## EEF1B2 Uncharacterized protein in Cavia porcellus

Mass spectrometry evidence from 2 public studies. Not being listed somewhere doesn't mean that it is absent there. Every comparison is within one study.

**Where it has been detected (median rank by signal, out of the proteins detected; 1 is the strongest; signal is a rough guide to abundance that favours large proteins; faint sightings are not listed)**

• choroid | #530 of 6700 (1 study)
• sclera | #520 of 6100 (1 study)
• retina | #600 of 6600 (1 study)
• cochlea | #400 of 1300 (1 study)